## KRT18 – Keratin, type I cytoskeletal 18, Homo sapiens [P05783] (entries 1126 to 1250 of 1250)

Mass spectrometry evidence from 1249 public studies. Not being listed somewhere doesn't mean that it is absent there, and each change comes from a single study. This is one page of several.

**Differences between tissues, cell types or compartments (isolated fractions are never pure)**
small membrane-bound remnants vs cell lysate, in human SW620 colorectal cancer cells: 6.1x lower (n=3)
extracellular vesicles vs whole cell lysate, in Homo sapiens trophectoderm stem cells: 26x lower (n=6)
visceral vs subcutaneous adipose tissue, in Homo sapiens: 3.9x higher (n=32)

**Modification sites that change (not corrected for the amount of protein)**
K160 ubiquitination (GlyGly-Lys) (P05784): SARS-CoV-2 infection (24 h) vs mock, in human A549-ACE2 cells: 2.5x higher (n=4)
K214 acetylation (P05783): HDAC3 knockout with catalytically inactive HDAC3 vs wild type, in human HAP1 cells: 2.5x higher (n=3)
K426 ubiquitination (GlyGly-Lys) (P05783): SARS-CoV-2 infection (24 h) vs mock, in human A549-ACE2 cells: 1.7x higher (n=4)
S10 phosphorylation (P05783): LB-100 (4 µM, 12 h) vs untreated, in human SW-480 colorectal adenocarcinoma cells: 3x higher (n=4)
S100 phosphorylation (P05783): long-term estrogen-deprived (LTED) vs parental, both serum-starved and unstimulated, in human MCF7 breast cancer cells: 3.4x lower (n=3)
S100 phosphorylation (P05783): MRTX1257 (24 h) vs DMSO, in human MIA PaCa-2 pancreatic cancer cells: 1.5x higher (n=4)
S100 phosphorylation (P05783): DYRK1A(WT)-SFB overexpression vs parental, in human RPE-1 retinal pigment epithelial cells: 3.8x higher (n=4)
S100 phosphorylation (P05783): kinase-dead DYRK1A(K188R)-SFB vs wild-type DYRK1A-SFB overexpression, in human RPE-1 retinal pigment epithelial cells: 4.1x lower (n=4)
S15 phosphorylation (P05783): 10% serum (10 min) vs untreated, in human BT-474 cells: 1.7x lower (n=4)
S15 phosphorylation (P05783): 10% serum (10 min) vs untreated, in human DLD-1 cells: 2.4x lower (n=4)
S15 phosphorylation (P05783): Salmonella infection (30 min) vs uninfected, in human HCT116 cells: 3.6x higher (n=3)
S15 phosphorylation (P05783): Salmonella infection (2 h) vs uninfected, in human HCT116 cells: 2.2x higher (n=3)
S15 phosphorylation (P05783): cisplatin for 24 h vs untreated, V5-CT45 cells, in human OVCAR5 ovarian cancer cells: 54x lower (n=4)
S15 phosphorylation (P05783): copanlisib plus subasumstat (24 h) vs vehicle control (24 h), in human pancreatic ductal adenocarcinoma cells: 2x higher (n=3)
S15 phosphorylation (P05783): okadaic acid vs untreated, in human retinal pigment epithelial cells: 2.9x higher (n=3)
S15 phosphorylation (P05783): DYRK1A(WT)-SFB overexpression vs parental, in human RPE-1 retinal pigment epithelial cells: 1.9x higher (n=4)
S15 phosphorylation (P05783): kinase-dead DYRK1A(K188R)-SFB vs wild-type DYRK1A-SFB overexpression, in human RPE-1 retinal pigment epithelial cells: 1.7x lower (n=4)
S15 phosphorylation (P05783): 4 days vs 0 min of differentiation, in human pluripotent stem cells differentiating into cerebral organoids: 1.5x lower (n=4)
S15 phosphorylation (P05783): 8 days vs 0 min of differentiation, in human pluripotent stem cells differentiating into cerebral organoids: 1.6x lower (n=4)
S15 phosphorylation (P05783): LB-100 (4 µM, 12 h) vs untreated, in human SW-480 colorectal adenocarcinoma cells: 2.3x higher (n=4)
S18 phosphorylation (P05783): FGF4 (1 h) vs untreated, in human MCF-7 breast cancer cells: 3.2x higher (n=3)
S18 phosphorylation (P05783): cisplatin for 24 h vs untreated, V5 control cells, in human OVCAR5 ovarian cancer cells: 2x higher (n=4)
S18 phosphorylation (P05783): cisplatin for 24 h vs untreated, V5-CT45 cells, in human OVCAR5 ovarian cancer cells: 1.6x higher (n=4)
S18 phosphorylation (P05783): copanlisib (24 h) vs vehicle control (24 h), in human pancreatic ductal adenocarcinoma cells: 2.4x higher (n=3)
S18 phosphorylation (P05783): copanlisib plus subasumstat (24 h) vs vehicle control (24 h), in human pancreatic ductal adenocarcinoma cells: 2.3x higher (n=3)
S18 phosphorylation (P05783): okadaic acid vs untreated, in human retinal pigment epithelial cells: 3.1x higher (n=3)
S18 phosphorylation (P05783): DYRK1B-SFB overexpression (doxycycline, 36 h) vs DYRK1B control line, in human RPE1 epithelial cells: 1.4x lower (n=2)
S18 phosphorylation (P05783): DYRK1A(WT)-SFB overexpression vs parental, in human RPE-1 retinal pigment epithelial cells: 2.1x higher (n=4)
S18 phosphorylation (P05783): kinase-dead DYRK1A(K188R)-SFB vs wild-type DYRK1A-SFB overexpression, in human RPE-1 retinal pigment epithelial cells: 1.9x lower (n=4)
S18 phosphorylation (P05783): 4 days vs 0 min of differentiation, in human pluripotent stem cells differentiating into cerebral organoids: 1.6x lower (n=4)
S18 phosphorylation (P05783): 8 days vs 0 min of differentiation, in human pluripotent stem cells differentiating into cerebral organoids: 1.4x lower (n=4)
S18 phosphorylation (P05783): LB-100 (4 µM, 12 h) vs untreated, in human SW-480 colorectal adenocarcinoma cells: 4x higher (n=4)
S18 phosphorylation (P05783): ionizing irradiation vs untreated, urea lysis, in human U2OS osteosarcoma cells: 5x higher (n=3)
S18 phosphorylation (P05783): hypertonic shock for 5 min vs untreated control, in human WTC11 induced pluripotent stem cells in pluripotency medium: 4.9x higher (n=4)
S23 phosphorylation (P05783): 10% serum (10 min) vs untreated, in human ML-1 cells: 1.8x higher (n=4)
S23 phosphorylation (P05783): cisplatin for 24 h vs untreated, V5-CT45 cells, in human OVCAR5 ovarian cancer cells: 1.7x lower (n=4)
S23 phosphorylation (P05783): vvDD-IL2 vaccinia virus infection vs mock, in human PANC-1 pancreatic carcinoma cells: 1.4x higher (n=4)
S23 phosphorylation (P05783): copanlisib plus subasumstat (24 h) vs vehicle control (24 h), in human pancreatic ductal adenocarcinoma cells: 2.3x higher (n=3)
S23 phosphorylation (P05783): okadaic acid vs untreated, in human retinal pigment epithelial cells: 1.9x higher (n=3)
S23 phosphorylation (P05783): LB-100 (4 µM, 12 h) vs untreated, in human SW-480 colorectal adenocarcinoma cells: 1.9x higher (n=4)
S30 phosphorylation (P05783): 10% serum (10 min) vs untreated, in human HaCaT cells: 2.1x lower (n=4)
S30 phosphorylation (P05783): DYRK1A(WT)-SFB overexpression vs parental, in human RPE-1 retinal pigment epithelial cells: 5.1x higher (n=4)
S30 phosphorylation (P05783): kinase-dead DYRK1A(K188R)-SFB vs wild-type DYRK1A-SFB overexpression, in human RPE-1 retinal pigment epithelial cells: 3.8x lower (n=4)
S30 phosphorylation (P05783): LB-100 (4 µM, 12 h) vs untreated, in human SW-480 colorectal adenocarcinoma cells: quantified only in LB-100 (n=4)
S305 phosphorylation (P05783): Salmonella infection (30 min) vs uninfected, in human HCT116 cells: 1.6x higher (n=3)
S305 phosphorylation (P05783): Salmonella infection (2 h) vs uninfected, in human HCT116 cells: 2.1x higher (n=3)
S305 phosphorylation (P05783): copanlisib (24 h) vs vehicle control (24 h), in human pancreatic ductal adenocarcinoma cells: 1.6x higher (n=3)
S305 phosphorylation (P05783): copanlisib plus subasumstat (24 h) vs vehicle control (24 h), in human pancreatic ductal adenocarcinoma cells: 1.6x higher (n=3)
S305 phosphorylation (P05783): DYRK1A(WT)-SFB overexpression vs parental, in human RPE-1 retinal pigment epithelial cells: 4.3x higher (n=4)
S305 phosphorylation (P05783): kinase-dead DYRK1A(K188R)-SFB vs wild-type DYRK1A-SFB overexpression, in human RPE-1 retinal pigment epithelial cells: 4.2x lower (n=4)
S31 phosphorylation (P05783): 10% serum (10 min) vs untreated, in human ML-1 cells: 1.5x lower (n=4)
S319 phosphorylation (P05783): 10% serum (10 min) vs untreated, in human HaCaT cells: 6.3x lower (n=4)
S323 phosphorylation (P05783): DYRK1A(WT)-SFB overexpression vs parental, in human RPE-1 retinal pigment epithelial cells: 1.8x higher (n=4)
S323 phosphorylation (P05783): kinase-dead DYRK1A(K188R)-SFB vs wild-type DYRK1A-SFB overexpression, in human RPE-1 retinal pigment epithelial cells: 2.1x lower (n=4)
S34 phosphorylation (P05783): hypoxia and glucose deprivation vs normoxia and glucose-replete, in human 5637 bladder cancer cells: 2x higher (n=3)
S34 phosphorylation (P05783): CT45 siRNA vs control siRNA, untreated, in human 59M ovarian cancer cells: 2x lower (n=4)
S34 phosphorylation (P05783): CT45 siRNA vs control siRNA, carboplatin, in human 59M ovarian cancer cells: 1.9x lower (n=4)
S34 phosphorylation (P05783): SARS-CoV-2 infection (24 h) vs mock, in human A549-ACE2 cells: 5.7x higher (n=3)
S34 phosphorylation (P05783): 10% serum (10 min) vs untreated, in human DLD-1 cells: 1.6x lower (n=4)
S34 phosphorylation (P05783): 10% serum (10 min) vs untreated, in human HaCaT cells: 12x lower (n=4)
S34 phosphorylation (P05783): Salmonella infection (30 min) vs uninfected, in human HCT116 cells: 1.5x lower (n=3)
S34 phosphorylation (P05783): calcium ionophore-derived EVs (30 min) vs PBS, in human HMEC-1 microvascular endothelial cells: 1.5x lower (n=3)
S34 phosphorylation (P05783): vvDD-IL2 vaccinia virus infection vs mock, in human PANC-1 pancreatic carcinoma cells: 1.5x lower (n=4)
S34 phosphorylation (P05783): DYRK1A(WT)-SFB overexpression vs parental, in human RPE-1 retinal pigment epithelial cells: 3.1x higher (n=4)
S34 phosphorylation (P05783): kinase-dead DYRK1A(K188R)-SFB vs wild-type DYRK1A-SFB overexpression, in human RPE-1 retinal pigment epithelial cells: 2.3x lower (n=4)
S34 phosphorylation (P05783): 8 days vs 0 min of differentiation, in human pluripotent stem cells differentiating into cerebral organoids: 1.5x lower (n=4)
S34 phosphorylation (P05783): additional 10% serum (10 min) vs untreated, in human SU-DHL-4 cells: 8.7x lower (n=4)
S34 phosphorylation (P05783): LB-100 (4 µM, 12 h) vs untreated, in human SW-480 colorectal adenocarcinoma cells: 3.1x higher (n=4)
S398 phosphorylation (P05783): Salmonella infection (30 min) vs uninfected, in human HCT116 cells: 5.5x higher (n=3)
S398 phosphorylation (P05783): Salmonella infection (2 h) vs uninfected, in human HCT116 cells: 3.6x higher (n=3)
S398 phosphorylation (P05783): cisplatin for 24 h vs untreated, V5-CT45 cells, in human OVCAR5 ovarian cancer cells: 2.4x lower (n=4)
S398 phosphorylation (P05783): vvDD-IL2 vaccinia virus infection vs mock, in human PANC-1 pancreatic carcinoma cells: 2x higher (n=4)
S398 phosphorylation (P05783): hypoxia and glucose deprivation vs normoxia and glucose-replete, in human T24 bladder cancer cells: 4.5x higher (n=3)
S399 phosphorylation (P05783): BRAF inhibitor-resistant vs sensitive A375 cells, in human A375 melanoma cells: 8.4x lower (n=3)
S399 phosphorylation (P05783): 10% serum (10 min) vs untreated, in human HaCaT cells: 18x higher (n=4)
S399 phosphorylation (P05783): Salmonella infection (30 min) vs uninfected, in human HCT116 cells: 2.3x higher (n=3)
S399 phosphorylation (P05783): cisplatin for 24 h vs untreated, V5-CT45 cells, in human OVCAR5 ovarian cancer cells: 2.4x lower (n=4)
S401 phosphorylation (P05783): 10% serum (10 min) vs untreated, in human DLD-1 cells: 23x lower (n=4)
S401 phosphorylation (P05783): vvDD-IL2 vaccinia virus infection vs mock, in human PANC-1 pancreatic carcinoma cells: 2.8x higher (n=4)
S42 phosphorylation (P05783): 10% serum (10 min) vs untreated, in human DLD-1 cells: 1.7x lower (n=4)
S42 phosphorylation (P05783): long-term estrogen-deprived (LTED) vs parental, both serum-starved and unstimulated, in human MCF7 breast cancer cells: 3.5x lower (n=3)
S42 phosphorylation (P05783): tamoxifen-resistant (TAMR) vs parental, both serum-starved and unstimulated, in human MCF7 breast cancer cells: 4.1x lower (n=3)
S42 phosphorylation (P05783): DYRK1A(WT)-SFB overexpression vs parental, in human RPE-1 retinal pigment epithelial cells: 2.4x higher (n=4)
S42 phosphorylation (P05783): kinase-dead DYRK1A(K188R)-SFB vs wild-type DYRK1A-SFB overexpression, in human RPE-1 retinal pigment epithelial cells: 2.2x lower (n=4)
S420 phosphorylation (P05783): cisplatin for 24 h vs untreated, V5 control cells, in human OVCAR5 ovarian cancer cells: quantified only in V5 cisplatin 24h (n=4)
S420 phosphorylation (P05783): vvDD-IL2 vaccinia virus infection vs mock, in human PANC-1 pancreatic carcinoma cells: 2.9x higher (n=4)
S420 phosphorylation (P05783): okadaic acid vs untreated, in human retinal pigment epithelial cells: 1.9x higher (n=3)
S420 phosphorylation (P05783): LB-100 (4 µM, 12 h) vs untreated, in human SW-480 colorectal adenocarcinoma cells: 2.7x higher (n=4)
S44 phosphorylation (P05783): 10% serum (10 min) vs untreated, in human DLD-1 cells: 5.3x lower (n=4)
S44 phosphorylation (P05783): 10% serum (10 min) vs untreated, in human HaCaT cells: 2.7x lower (n=4)
S44 phosphorylation (P05783): vvDD-IL2 vaccinia virus infection vs mock, in human PANC-1 pancreatic carcinoma cells: 1.4x higher (n=4)
S47 phosphorylation (P05783): 10% serum (10 min) vs untreated, in human DLD-1 cells: 3.7x lower (n=4)
S47 phosphorylation (P05783): 10% serum (10 min) vs untreated, in human HaCaT cells: 3x lower (n=4)
S47 phosphorylation (P05783): copanlisib plus subasumstat (24 h) vs vehicle control (24 h), in human pancreatic ductal adenocarcinoma cells: 1.8x higher (n=3)
S49 phosphorylation (P05783): vvDD-IL2 vaccinia virus infection vs mock, in human PANC-1 pancreatic carcinoma cells: 1.6x higher (n=4)
S53 phosphorylation (P05783): 10% serum (10 min) vs untreated, in human HaCaT cells: 120x lower (n=4)
S53 phosphorylation (P05783): vvDD-IL2 vaccinia virus infection vs mock, in human PANC-1 pancreatic carcinoma cells: 1.4x higher (n=4)
S60 phosphorylation (P05783): 10% serum (10 min) vs untreated, in human cardiac myocytes (HCM) in culture: 38x higher (n=4)
S60 phosphorylation (P05783): MRTX1257 (24 h) vs DMSO, in human MIA PaCa-2 pancreatic cancer cells: 1.5x higher (n=4)
S60 phosphorylation (P05783): cisplatin for 24 h vs untreated, V5-CT45 cells, in human OVCAR5 ovarian cancer cells: 1.7x lower (n=4)
S60 phosphorylation (P05783): copanlisib (24 h) vs vehicle control (24 h), in human pancreatic ductal adenocarcinoma cells: 1.7x higher (n=3)
S60 phosphorylation (P05783): copanlisib plus subasumstat (24 h) vs vehicle control (24 h), in human pancreatic ductal adenocarcinoma cells: 1.7x higher (n=3)
S60 phosphorylation (P05783): DYRK1A(WT)-SFB overexpression vs parental, in human RPE-1 retinal pigment epithelial cells: 2.3x higher (n=4)
S60 phosphorylation (P05783): 2 µM rosiglitazone vs solvent control, in differentiated human SGBS adipocytes at day 12: 3.7x lower (n=4)
S7 phosphorylation (P05783): CT45 siRNA vs control siRNA, untreated, in human 59M ovarian cancer cells: 2.1x lower (n=4)
S7 phosphorylation (P05783): CT45 siRNA vs control siRNA, carboplatin, in human 59M ovarian cancer cells: 1.9x lower (n=4)
S7 phosphorylation (P05783): SARS-CoV-2 infection (24 h) vs mock, in human A549-ACE2 cells: 3.9x higher (n=3)
S7 phosphorylation (P05783): vvDD-IL2 vaccinia virus infection vs mock, in human PANC-1 pancreatic carcinoma cells: 2x lower (n=4)
S7 phosphorylation (P05783): DYRK1A(WT)-SFB overexpression vs parental, in human RPE-1 retinal pigment epithelial cells: 3.1x higher (n=4)
S7 phosphorylation (P05783): kinase-dead DYRK1A(K188R)-SFB vs wild-type DYRK1A-SFB overexpression, in human RPE-1 retinal pigment epithelial cells: 2.3x lower (n=4)
S7 phosphorylation (P05783): 4 days vs 0 min of differentiation, in human pluripotent stem cells differentiating into cerebral organoids: 2.1x lower (n=4)
S7 phosphorylation (P05783): 8 days vs 0 min of differentiation, in human pluripotent stem cells differentiating into cerebral organoids: 2.5x lower (n=4)
S7 phosphorylation (P05783): LB-100 (4 µM, 12 h) vs untreated, in human SW-480 colorectal adenocarcinoma cells: 3.2x higher (n=4)
S86 phosphorylation (P05783): copanlisib (24 h) vs vehicle control (24 h), in human pancreatic ductal adenocarcinoma cells: 2.9x higher (n=3)
S86 phosphorylation (P05783): copanlisib plus subasumstat (24 h) vs vehicle control (24 h), in human pancreatic ductal adenocarcinoma cells: 3x higher (n=3)
T422 phosphorylation (P05783): vvDD-IL2 vaccinia virus infection vs mock, in human PANC-1 pancreatic carcinoma cells: 1.8x higher (n=4)
T65 phosphorylation (P05783): doxycycline-induced KRAS G12D vs vehicle, in human iPSC-derived alveolar epithelial type 2 cells carrying doxycycline-inducible KRAS G12D: 1.4x lower (n=4)
T8 phosphorylation (P05783): LB-100 (4 µM, 12 h) vs untreated, in human SW-480 colorectal adenocarcinoma cells: 2.1x higher (n=4)
Y13 phosphorylation (P05783): osimertinib-resistant AZR3 vs sensitive parental, both DMSO-treated, in human H1975 lung adenocarcinoma cells: 1.6x lower (n=3)
Y13 phosphorylation (P05783): osimertinib-resistant AZR4 vs sensitive parental, both DMSO-treated, in human H1975 lung adenocarcinoma cells: 2x lower (n=3)
Y13 phosphorylation (P05783): okadaic acid vs untreated, in human retinal pigment epithelial cells: 2x higher (n=3)
Y36 phosphorylation (P05783): regorafenib, selumetinib, vemurafenib and GDC-0994 combination vs vehicle, in human SW620 colorectal carcinoma cells: 1.8x lower (n=2)